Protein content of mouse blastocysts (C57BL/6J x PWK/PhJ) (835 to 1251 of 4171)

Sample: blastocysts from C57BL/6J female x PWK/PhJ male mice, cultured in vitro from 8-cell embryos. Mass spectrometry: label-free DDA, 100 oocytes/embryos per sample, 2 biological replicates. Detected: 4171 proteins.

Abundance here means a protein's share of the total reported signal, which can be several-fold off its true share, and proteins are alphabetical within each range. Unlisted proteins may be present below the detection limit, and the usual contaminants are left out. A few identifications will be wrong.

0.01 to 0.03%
gene	protein
Abcf1	ATP-binding cassette sub-family F member 1
Abcf2	ATP-binding cassette sub-family F member 2
Acaa1a	3-ketoacyl-CoA thiolase A, peroxisomal
Acadvl	Very long-chain specific acyl-CoA dehydrogenase, mitochondrial
Acly	ATP-citrate synthase
Acox3	Peroxisomal acyl-coenzyme A oxidase 3
Acsl1	Long-chain-fatty-acid--CoA ligase 1
Actl6a	Actin-like protein 6A
Adh5	Alcohol dehydrogenase class-3
Adsl	Adenylosuccinate lyase
Afg2a	ATPase family gene 2 protein homolog A
Agfg1	Arf-GAP domain and FG repeat-containing protein 1
Akap1	A-kinase anchor protein 1, mitochondrial
Akap8	A-kinase anchor protein 8
Akr7a2	Aflatoxin B1 aldehyde reductase member 2
Aldh18a1	Delta-1-pyrroline-5-carboxylate synthase
Anln	Anillin
Anxa11	Annexin A11
Ap1g1	AP-1 complex subunit gamma-1
Ap1m2	AP-1 complex subunit mu-2
Apeh	Acylamino-acid-releasing enzyme
Apoo	MICOS complex subunit Mic26
Apool	MICOS complex subunit Mic27
Arcn1	Coatomer subunit delta
Arid1a	AT-rich interactive domain-containing protein 1A
Arpc4	Actin-related protein 2/3 complex subunit 4
Asah1	Acid ceramidase
Asns	Asparagine synthetase [glutamine-hydrolyzing]
Atad3a	ATPase family AAA domain-containing protein 3A
Atp1b1	Sodium/potassium-transporting ATPase subunit beta-1
Atp1b3	Sodium/potassium-transporting ATPase subunit beta-3
Atp5me	ATP synthase F(0) complex subunit e, mitochondrial
Atp5mf	ATP synthase F(0) complex subunit f, mitochondrial
Atp5pb	ATP synthase peripheral stalk subunit b, mitochondrial
Atp6v0d1	V-type proton ATPase subunit d 1
Atp6v1c1	V-type proton ATPase subunit C 1
Atp6v1h	V-type proton ATPase subunit H
Atxn10	Ataxin-10
Bag6	Large proline-rich protein BAG6
Bcat1	Branched-chain-amino-acid aminotransferase, cytosolic
Bcl2l10	Bcl-2-like protein 10
Bclaf1	Bcl-2-associated transcription factor 1
Bop1	Ribosome biogenesis protein BOP1
Brix1	Ribosome biogenesis protein BRX1 homolog
Bsg	Basigin
Bub3	Mitotic checkpoint protein BUB3
Cacybp	Calcyclin-binding protein
Calcoco2	Calcium-binding and coiled-coil domain-containing protein 2
Calu	Calumenin
Capg	Macrophage-capping protein
Capn2	Calpain-2 catalytic subunit
Cars1	Cysteine--tRNA ligase, cytoplasmic
Cbr1	Carbonyl reductase [NADPH] 1
Cbx5	Chromobox protein homolog 5
Ccar1	Cell division cycle and apoptosis regulator protein 1
Cd9	CD9 antigen
Cdc37	Hsp90 co-chaperone Cdc37
Cfdp1	Craniofacial development protein 1
Cfl2	Cofilin-2
Chchd2	Coiled-coil-helix-coiled-coil-helix domain-containing protein 2
Chchd3	MICOS complex subunit Mic19
Cherp	Calcium homeostasis endoplasmic reticulum protein
Chordc1	Cysteine and histidine-rich domain-containing protein 1
Chp1	Calcineurin B homologous protein 1
Ckap5	Cytoskeleton-associated protein 5
Cldn4	Claudin-4
Clpb	Mitochondrial disaggregase
Clptm1	Putative lipid scramblase CLPTM1
Clta	Clathrin light chain A
Cluh	Clustered mitochondria protein homolog
Clybl	Citramalyl-CoA lyase, mitochondrial
Cnbp	CCHC-type zinc finger nucleic acid binding protein
Cops7a	COP9 signalosome complex subunit 7a
Cops8	COP9 signalosome complex subunit 8
Copz1	Coatomer subunit zeta-1
Coro1b	Coronin-1B
Cox5b	Cytochrome c oxidase subunit 5B, mitochondrial
Cox6b1	Cytochrome c oxidase subunit 6B1
Ctbp2	C-terminal-binding protein 2
Ctps1	CTP synthase 1
Ctsl	Procathepsin L
Cul2	Cullin-2
Cul5	Cullin-5
Cyb5b	Cytochrome b5 type B
Cycs	Cytochrome c, somatic
Cyp2s1	Cytochrome P450 2S1
Dazap1	DAZ-associated protein 1
Dbnl	Drebrin-like protein
Dbt	Lipoamide acyltransferase component of branched-chain alpha-keto acid dehydrogenase complex, mitochondrial
Dctn2	Dynactin subunit 2
Ddi2	Protein DDI1 homolog 2
Ddt	D-dopachrome decarboxylase
Ddx18	ATP-dependent RNA helicase DDX18
Diaph1	Protein diaphanous homolog 1
Dnaja3	DnaJ homolog subfamily A member 3, mitochondrial
Dnajc2	DnaJ homolog subfamily C member 2
Dnajc8	DnaJ homolog subfamily C member 8
Dnm2	Dynamin-2
Dnpep	Aspartyl aminopeptidase
Dnttip2	Deoxynucleotidyltransferase terminal-interacting protein 2
Dsg2	Desmoglein-2
Dync1i2	Cytoplasmic dynein 1 intermediate chain 2
Dynll2	Dynein light chain 2, cytoplasmic
Ebna1bp2	Probable rRNA-processing protein EBP2
Eci1	Enoyl-CoA delta isomerase 1, mitochondrial
Efhd2	EF-hand domain-containing protein D2
Ehd4	EH domain-containing protein 4
Eif4a2	Eukaryotic initiation factor 4A-II
Eif4e	Eukaryotic translation initiation factor 4E
Eif4g2	Eukaryotic translation initiation factor 4 gamma 2
Emd	Emerin
Enah	Protein enabled homolog
Epb41l1	Band 4.1-like protein 1
Eps15l1	Epidermal growth factor receptor substrate 15-like 1
Erp29	Endoplasmic reticulum resident protein 29
Ethe1	Persulfide dioxygenase ETHE1, mitochondrial
Ewsr1	RNA-binding protein EWS
Exosc10	Exosome complex component 10
Fam151a	Protein FAM151A
Farsa	Phenylalanine--tRNA ligase alpha subunit
Farsb	Phenylalanine--tRNA ligase beta subunit
Fbxo15	F-box only protein 15
Fen1	Flap endonuclease 1
Fkbp3	Peptidyl-prolyl cis-trans isomerase FKBP3
Fkbp8	Peptidyl-prolyl cis-trans isomerase FKBP8
Flii	Protein flightless-1 homolog
Gaa	Lysosomal alpha-glucosidase
Galk1	Galactokinase
Gar1	H/ACA ribonucleoprotein complex subunit 1
Gcat	2-amino-3-ketobutyrate coenzyme A ligase, mitochondrial
Gcsh	Glycine cleavage system H protein, mitochondrial
Gfm1	Elongation factor G, mitochondrial
Gga2	ADP-ribosylation factor-binding protein GGA2
Gk	Glycerol kinase
Glod4	Glyoxalase domain-containing protein 4
Glrx5	Glutaredoxin-related protein 5, mitochondrial
Gmds	GDP-mannose 4,6 dehydratase
Gnl3	Guanine nucleotide-binding protein-like 3
Got2	Aspartate aminotransferase, mitochondrial
Gps1	COP9 signalosome complex subunit 1
Grhpr	Glyoxylate reductase/hydroxypyruvate reductase
Grn	Progranulin
Grpel1	GrpE protein homolog 1, mitochondrial
Grwd1	Glutamate-rich WD repeat-containing protein 1
Gspt1	Eukaryotic peptide chain release factor GTP-binding subunit ERF3A
Gsr	Glutathione reductase, mitochondrial
Gss	Glutathione synthetase
Gtf2f2	General transcription factor IIF subunit 2
Gtpbp4	GTP-binding protein 4
Gulo	L-gulonolactone oxidase
Hars1	Histidine--tRNA ligase, cytoplasmic
Havcr1	Hepatitis A virus cellular receptor 1 homolog
Hcfc1	Host cell factor 1
Hdac1	Histone deacetylase 1
Hexa	Beta-hexosaminidase subunit alpha
Hexb	Beta-hexosaminidase subunit beta
Hibadh	3-hydroxyisobutyrate dehydrogenase, mitochondrial
Hint1	Adenosine 5'-monophosphoramidase HINT1
Hip1	Huntingtin-interacting protein 1
Hmga2	High mobility group protein HMGI-C
Hmgcl	Hydroxymethylglutaryl-CoA lyase, mitochondrial
Hmox2	Heme oxygenase 2
Hnrnpul2	Heterogeneous nuclear ribonucleoprotein U-like protein 2
Hpdl	4-hydroxyphenylpyruvate dioxygenase-like protein
Hspa14	Heat shock 70 kDa protein 14
Iars2	Isoleucine--tRNA ligase, mitochondrial
Ide	Insulin-degrading enzyme
Igf2bp3	Insulin-like growth factor 2 mRNA-binding protein 3
Ilf2	Interleukin enhancer-binding factor 2
Ilf3	Interleukin enhancer-binding factor 3
Impdh1	Inosine-5'-monophosphate dehydrogenase 1
Ipo9	Importin-9
Itga6	Integrin alpha-6
Itgb1	Integrin beta-1
Ivd	Isovaleryl-CoA dehydrogenase, mitochondrial
Jarid2	Protein Jumonji
Jpt2	Jupiter microtubule associated homolog 2
Kdm3b	Lysine-specific demethylase 3B
Kif5b	Kinesin-1 heavy chain
Kpna4	Importin subunit alpha-3
Kpna6	Importin subunit alpha-7
Lactb2	Endoribonuclease LACTB2
Lama1	Laminin subunit alpha-1
Lamtor2	Ragulator complex protein LAMTOR2
Lamtor5	Ragulator complex protein LAMTOR5
Larp4	La-related protein 4
Lasp1	LIM and SH3 domain protein 1
Lbr	Delta(14)-sterol reductase LBR
Ldhc	L-lactate dehydrogenase C chain
Lima1	LIM domain and actin-binding protein 1
Lman2	Vesicular integral-membrane protein VIP36
Lrrc40	Leucine-rich repeat-containing protein 40
Lsm2	U6 snRNA-associated Sm-like protein LSm2
Lsm8	U6 snRNA-associated Sm-like protein LSm8
Lta4h	Leukotriene A-4 hydrolase
Luc7l	Putative RNA-binding protein Luc7-like 1
Lyar	Cell growth-regulating nucleolar protein
Magoh/Magohb	Protein mago nashi homolog
Map1lc3b	Microtubule-associated protein 1 light chain 3 beta
Marcksl1	MARCKS-related protein
Mcmbp	Mini-chromosome maintenance complex-binding protein
Me2	NAD-dependent malic enzyme, mitochondrial
Mesd	LRP chaperone MESD
Micos13	MICOS complex subunit MIC13
Mix23	Protein MIX23
Mki67	Proliferation marker protein Ki-67
Mms19	MMS19 nucleotide excision repair protein homolog
Mov10	Putative helicase MOV-10
Mpp1	55 kDa erythrocyte membrane protein
Mrpl12	Large ribosomal subunit protein bL12m
Mtpn	Myotrophin
Myo1c	Unconventional myosin-Ic
Myo5b	Unconventional myosin-Vb
Naa15	N-alpha-acetyltransferase 15, NatA auxiliary subunit
Naa50	N-alpha-acetyltransferase 50
Nans	N-acetylneuraminate-9-phosphate synthase
Napa	Alpha-soluble NSF attachment protein
Nat10	RNA cytidine acetyltransferase
Naxe	NAD(P)H-hydrate epimerase
Ncbp1	Nuclear cap-binding protein subunit 1
Ndufa10	NADH dehydrogenase [ubiquinone] 1 alpha subcomplex subunit 10, mitochondrial
Ndufa8	NADH dehydrogenase [ubiquinone] 1 alpha subcomplex subunit 8
Ndufs2	NADH dehydrogenase [ubiquinone] iron-sulfur protein 2, mitochondrial
Ndufv1	NADH dehydrogenase [ubiquinone] flavoprotein 1, mitochondrial
Nexn	Nexilin
Nfatc2ip	NFATC2-interacting protein
Niban1	Protein Niban 1
Nifk	MKI67 FHA domain-interacting nucleolar phosphoprotein
Nipsnap1	Protein NipSnap homolog 1
Nlrp4a	NACHT, LRR and PYD domains-containing protein 4A
Nme1	Nucleoside diphosphate kinase A
Nmt1	Glycylpeptide N-tetradecanoyltransferase 1
Nomo1	BOS complex subunit NOMO1
Nosip	Nitric oxide synthase-interacting protein
Npepps	Puromycin-sensitive aminopeptidase
Nploc4	Nuclear protein localization protein 4 homolog
Nrdc	Nardilysin
Nufip2	FMR1-interacting protein NUFIP2
Nup107	Nuclear pore complex protein Nup107
Nup133	Nuclear pore complex protein Nup133
Nup214	Nuclear pore complex protein Nup214
Nup50	Nuclear pore complex protein Nup50
Nup62	Nuclear pore glycoprotein p62
Nup98	Nuclear pore complex protein Nup98-Nup96
Oat	Ornithine aminotransferase, mitochondrial
Ociad1	OCIA domain-containing protein 1
Ogt	UDP-N-acetylglucosamine--peptide N-acetylglucosaminyltransferase 110 kDa subunit
Ola1	Obg-like ATPase 1
Oxct1	Succinyl-CoA:3-ketoacid coenzyme A transferase 1, mitochondrial
Pacsin2	Protein kinase C and casein kinase substrate in neurons protein 2
Pafah1b1	Platelet-activating factor acetylhydrolase IB subunit beta
Pak2	Serine/threonine-protein kinase PAK 2
Pbdc1	Protein PBDC1
Pc	Pyruvate carboxylase, mitochondrial
Pcca	Propionyl-CoA carboxylase alpha chain, mitochondrial
Pcmt1	Protein-L-isoaspartate(D-aspartate) O-methyltransferase
Pdcd5	Programmed cell death protein 5
Pdia5	Protein disulfide-isomerase A5
Pfdn2	Prefoldin subunit 2
Pfdn6	Prefoldin subunit 6
Pgls	6-phosphogluconolactonase
Pgm1	Phosphoglucomutase-1
Picalm	Phosphatidylinositol-binding clathrin assembly protein
Pik3cb	Phosphatidylinositol 4,5-bisphosphate 3-kinase catalytic subunit beta isoform
Pla2g15	Lysosomal phospholipase A and acyltransferase
Pls1	Plastin-1
Pls3	Plastin-3
Pmpca	Mitochondrial-processing peptidase subunit alpha
Pmpcb	Mitochondrial-processing peptidase subunit beta
Pnn	Pinin
Polr2a	DNA-directed RNA polymerase II subunit RPB1
Polr2d	DNA-directed RNA polymerase II subunit RPB4
Ppm1a	Protein phosphatase 1A
Ppp1r7	Protein phosphatase 1 regulatory subunit 7
Ppp6r3	Serine/threonine-protein phosphatase 6 regulatory subunit 3
Prim2	DNA primase large subunit
Prkar1a	cAMP-dependent protein kinase type I-alpha regulatory subunit
Prmt1	Protein arginine N-methyltransferase 1
Prpf40a	Pre-mRNA-processing factor 40 homolog A
Prpf6	Pre-mRNA-processing factor 6
Prpsap2	Phosphoribosyl pyrophosphate synthase-associated protein 2
Prxl2b	Prostamide/prostaglandin F synthase
Psmb2	Proteasome subunit beta type-2
Psmb7	Proteasome subunit beta type-7
Psmd14	26S proteasome non-ATPase regulatory subunit 14
Psmd8	26S proteasome non-ATPase regulatory subunit 8
Pspc1	Paraspeckle component 1
Ptbp3	Polypyrimidine tract-binding protein 3
Pum3	Pumilio homolog 3
Pym1	Partner of Y14 and mago
Qdpr	Dihydropteridine reductase
Rab1b	Ras-related protein Rab-1B
Rab2a/Rab2b	Ras-related protein Rab-2A
Rab5a	Ras-related protein Rab-5A
Rac1	Ras-related C3 botulinum toxin substrate 1
Racgap1	Rac GTPase-activating protein 1
Rae1	mRNA export factor
Raly	RNA-binding protein Raly
Rap1b	Ras-related protein Rap-1b
Rbm25	RNA-binding protein 25
Rbm47	RNA-binding protein 47
Rbm8a	RNA-binding protein 8A
Rbpms	RNA-binding protein with multiple splicing
Rbpms2	RNA-binding protein with multiple splicing 2
Renbp	N-acylglucosamine 2-epimerase
Rfc2	Replication factor C subunit 2
Rflnb	Refilin-B
Rgn	Regucalcin
Rhot1	Mitochondrial Rho GTPase 1
Rmdn3	Regulator of microtubule dynamics protein 3
Rnf114	E3 ubiquitin-protein ligase RNF114
Rnmt	mRNA cap guanine-N(7) methyltransferase
Rpa1	Replication protein A 70 kDa DNA-binding subunit
Rpa2	Replication protein A 32 kDa subunit
Rpa3	Replication protein A 14 kDa subunit
Rpl29	Large ribosomal subunit protein eL29
Rpl34	Large ribosomal subunit protein eL34
Rpl36	Large ribosomal subunit protein eL36
Rpl36a	Large ribosomal subunit protein eL42
Rpl37a	Large ribosomal subunit protein eL43
Rpl38	Large ribosomal subunit protein eL38
Rps6ka1	Ribosomal protein S6 kinase alpha-1
Rrm2	Ribonucleoside-diphosphate reductase subunit M2
Rrp12	RRP12-like protein
RTRAF	RNA transcription, translation and transport factor protein
Safb	Scaffold attachment factor B1
Samm50	Sorting and assembly machinery component 50 homolog
Scfd1	Sec1 family domain-containing protein 1
Scp2	Sterol carrier protein 2
Sdc4	Syndecan-4
Sdhb	Succinate dehydrogenase [ubiquinone] iron-sulfur subunit, mitochondrial
Sec22b	Vesicle-trafficking protein SEC22b
Sec23a	Protein transport protein Sec23A
Sephs1	Selenide, water dikinase 1
Septin11	Septin-11
Septin7	Septin-7
Serpinh1	Serpin H1
Sf1	Splicing factor 1
Sf3a2	Splicing factor 3A subunit 2
Sh3bgrl3	SH3 domain-binding glutamic acid-rich-like protein 3
Shmt1	Serine hydroxymethyltransferase, cytosolic
Shmt2	Serine hydroxymethyltransferase, mitochondrial
Skic8	Superkiller complex protein 8
Smc2	Structural maintenance of chromosomes protein 2
Smc3	Structural maintenance of chromosomes protein 3
Snrnp40	U5 small nuclear ribonucleoprotein 40 kDa protein
Snrnp70	U1 small nuclear ribonucleoprotein 70 kDa
Snrpa	U1 small nuclear ribonucleoprotein A
Snrpa1	U2 small nuclear ribonucleoprotein A'
Snrpc	U1 small nuclear ribonucleoprotein C
Snrpd1	Small nuclear ribonucleoprotein Sm D1
Snrpe	Small nuclear ribonucleoprotein E
Snrpg	Small nuclear ribonucleoprotein G
Snx3	Sorting nexin-3
Son	Protein SON
Spr	Sepiapterin reductase
Srpra	Signal recognition particle receptor subunit alpha
Srprb	Signal recognition particle receptor subunit beta
Srrt	Serrate RNA effector molecule homolog
Srsf5	Serine/arginine-rich splicing factor 5
Srsf6	Serine/arginine-rich splicing factor 6
Ssr4	Translocon-associated protein subunit delta
Stk24	Serine/threonine-protein kinase 24
Strn	Striatin
Stx12	Syntaxin-12
Stxbp2	Syntaxin-binding protein 2
Suz12	Polycomb protein Suz12
Tacc3	Transforming acidic coiled-coil-containing protein 3
Tbc1d15	TBC1 domain family member 15
Tbl3	Transducin beta-like protein 3
Tcea1	Transcription elongation factor A protein 1
Tcof1	Treacle protein
Tex10	Testis-expressed protein 10
Tfam	Transcription factor A, mitochondrial
Thrap3	Thyroid hormone receptor-associated protein 3
Tigar	Fructose-2,6-bisphosphatase TIGAR
Timm50	Mitochondrial import inner membrane translocase subunit TIM50
Timm8a1	Mitochondrial import inner membrane translocase subunit Tim8 A
Tln2	Talin-2
Tmed10	Transmembrane emp24 domain-containing protein 10
Tmem14c	Transmembrane protein 14C
Tmem41b	Transmembrane protein 41B
Tmod3	Tropomodulin-3
Tomm34	Mitochondrial import receptor subunit TOM34
Tomm40	Mitochondrial import receptor subunit TOM40 homolog
Tra2b	Transformer-2 protein homolog beta
Trim43a	Tripartite motif-containing protein 43A
Trmt112	Multifunctional methyltransferase subunit TRM112-like protein
Tsfm	Elongation factor Ts, mitochondrial
Tsn	Translin
Ttc1	Tetratricopeptide repeat protein 1
Tubb3	Tubulin beta-3 chain
Txn2	Thioredoxin, mitochondrial
Txndc12	Thioredoxin domain-containing protein 12
Txndc5	Thioredoxin domain-containing protein 5
U2surp	U2 snRNP-associated SURP motif-containing protein
Uba6	Ubiquitin-like modifier-activating enzyme 6
Ubap2l	Ubiquitin-associated protein 2-like
Ube2m	NEDD8-conjugating enzyme Ubc12
Ube2v2	Ubiquitin-conjugating enzyme E2 variant 2
Ubqln2	Ubiquilin-2
Ubtf	Nucleolar transcription factor 1
Uchl5	Ubiquitin carboxyl-terminal hydrolase isozyme L5
Ugdh	UDP-glucose 6-dehydrogenase
Umps	Uridine 5'-monophosphate synthase
Usp9x	Ubiquitin carboxyl-terminal hydrolase 9X
Vasp	Vasodilator-stimulated phosphoprotein
Vnn1	Pantetheinase
Vps26a	Vacuolar protein sorting-associated protein 26A
Wars1	Tryptophan--tRNA ligase, cytoplasmic
Wdr5	WD repeat-containing protein 5
Wdr77	Methylosome protein WDR77
Wtap	Pre-mRNA-splicing regulator WTAP
Xpo5	Exportin-5
Xrn2	5'-3' exoribonuclease 2
Yars1	Tyrosine--tRNA ligase, cytoplasmic
Yme1l1	ATP-dependent zinc metalloprotease YME1L1